Smoothelin-like protein 2 (SMTNL2) in Homo sapiens

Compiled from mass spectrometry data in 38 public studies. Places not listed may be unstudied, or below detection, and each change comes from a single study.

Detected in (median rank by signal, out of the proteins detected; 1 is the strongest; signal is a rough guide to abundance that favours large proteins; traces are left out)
  type 2 skeletal muscle fibers	no. 530 of 1900 (1 study)
  skeletal muscle fibers	no. 600 of 2300 (6 studies, 360 to 1000)
  type 1 skeletal muscle fibers	no. 790 of 1900 (1 study)
  soleus muscle	no. 1300 of 4700 (2 studies, 660 to 2000)
  skeletal muscle	no. 1000 of 2300 (12 studies, middle half 770 to 1200)
  muscle-tendon tissue	no. 1500 of 3000 (1 study)
  foreskin fibroblasts	no. 4100 of 8800 (1 study)
  myocardium	no. 3400 of 6000 (1 study)
  embryoid bodies	no. 4200 of 8900 (1 study)
  kidney cortex	no. 3800 of 6200 (1 study)
  kidney tubules	no. 3400 of 5000 (1 study)
  left ventricle	no. 3900 of 6100 (2 studies, 3300 to 4400)
  prostate cancer cells	no. 5000 of 9600 (1 study)
  embryonic stem cells	no. 5700 of 8900 (1 study)
  iPSC-derived cardiomyocytes	no. 6300 of 11000 (1 study)

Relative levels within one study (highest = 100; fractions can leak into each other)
  foreskin fibroblasts 100, embryoid bodies 92, embryonic stem cells 44

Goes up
  embryoid body differentiation vs undifferentiated stem cells [embryoid bodies differentiated from human HS980 embryonic stem cells vs human HS980 embryonic stem cells]: 2.1-fold (n=3)
  day 1 vs day 0 of neuronal differentiation [H9 human embryonic stem cells differentiating into induced neurons by NGN2 induction]: 4.2-fold (n=2)
  day 2 vs day 0 of neuronal differentiation [H9 human embryonic stem cells differentiating into induced neurons by NGN2 induction]: 2.5-fold (n=2)
  day 4 vs day 0 of neuronal differentiation [H9 human embryonic stem cells differentiating into induced neurons by NGN2 induction]: 3.2-fold (n=2)
  day 6 vs day 0 of neuronal differentiation [H9 human embryonic stem cells differentiating into induced neurons by NGN2 induction]: 2.9-fold (n=2); this study has 3 more such comparisons
  day 60 vs day 5 of maturation, wild type [human iPSC-derived cardiomyocytes]: 3.8-fold (n=3)
  day 60 vs day 5 of maturation, cTnC D65A mutant [human iPSC-derived cardiomyocytes]: 3.5-fold (n=3)
  2% DMSO vs N2B27 medium without DMSO [human naive pluripotent stem cells differentiated in 2D culture toward trophectoderm]: 2.3-fold

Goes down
  non-peripartum cardiomyopathy vs healthy donors [left ventricular myocardium of adult women]: 1.9-fold (n=4)
  day 17 of differentiation vs day 0 [human induced pluripotent stem cells differentiated into keratinocytes in culture]: 2-fold (n=5)
  12 h after enzymatic dissociation vs undissociated monolayer [human induced pluripotent stem cell-derived retinal pigment epithelium monolayers]: 1.4-fold (n=3)
  48 h after enzymatic dissociation vs undissociated monolayer [human induced pluripotent stem cell-derived retinal pigment epithelium monolayers]: 1.3-fold (n=3)
  long-term endurance training vs untrained, in men [vastus lateralis skeletal muscle of adult men]: 1.3-fold (n=9)
  8 days vs 0 min of differentiation [human pluripotent stem cells differentiating into cerebral organoids]: 1.8-fold (n=4)

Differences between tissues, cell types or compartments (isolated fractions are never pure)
  foreskin fibroblasts vs HS980 embryonic stem cells [Homo sapiens]: 2.3-fold higher (n=3)
  type II vs type I fibers, before training [Homo sapiens skeletal muscle]: 1.5-fold higher (n=12)
  fast-twitch vs slow-twitch fibers, before training [Homo sapiens skeletal muscle fibers]: 1.5-fold higher (n=5)
  type 2 vs type 1 fibres, before training [Homo sapiens]: 1.7-fold higher (n=4)

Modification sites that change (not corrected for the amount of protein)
  S344 phosphorylation (Q2TAL5): advanced heart failure vs non-failing control [left ventricle myocardium of adult humans]: 1.8-fold lower (n=8)